**Chlorocebus sabaeus MFF Mitochondrial fission factor**

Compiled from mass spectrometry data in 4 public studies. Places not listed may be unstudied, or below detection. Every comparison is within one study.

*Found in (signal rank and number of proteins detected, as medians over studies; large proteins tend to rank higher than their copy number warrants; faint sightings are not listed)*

- COS-7 cells: no. 3400 of 7900 (1 study)
- Vero E6 cells (Chlorocebus sabaeus with Severe acute respiratory syndrome coronavirus 2): no. 2700 of 4400 (3 studies, 2500 to 4100)
- Vero E6 cells: no. 3200 of 5100 (2 studies, 2400 to 4000)